**Human stem cell-derived alveolar type II cells infected with wild-type SARS-CoV-2 versus uninfected, 48 hours**

Alveolar type II cells derived from human stem cells were infected with wild-type SARS-CoV-2 or left uninfected, then harvested 48 hours later. The comparison shows which proteins differ early in infection, chiefly the appearance of viral proteins.

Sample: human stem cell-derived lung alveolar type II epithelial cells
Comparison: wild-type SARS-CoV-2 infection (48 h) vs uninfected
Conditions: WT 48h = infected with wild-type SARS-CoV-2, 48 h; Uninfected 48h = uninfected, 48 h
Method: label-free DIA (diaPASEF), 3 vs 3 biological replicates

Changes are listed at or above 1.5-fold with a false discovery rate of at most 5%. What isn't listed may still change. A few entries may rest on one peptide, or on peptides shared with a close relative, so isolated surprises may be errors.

Of 5874 proteins tested, 5 were higher and none lower in “WT 48h” than in “Uninfected 48h”.

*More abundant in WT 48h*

| Symbol | Protein name | Fold change | Consistent replicates |
| --- | --- | --- | --- |
| 9b | ORF9b protein | 200x | 3/3 |
| M | Membrane protein | 140x | 3/3 |
| N | Nucleoprotein | 100x | 3/3 |
| 3a | ORF3a protein | 30x | 3/3 |
| S | Spike glycoprotein | 18x | 3/3 |

The rows that rise are all viral proteins, led by ORF9b, the membrane protein and the nucleoprotein, with ORF3a and spike also detected. No host protein passed the test for change at this time point.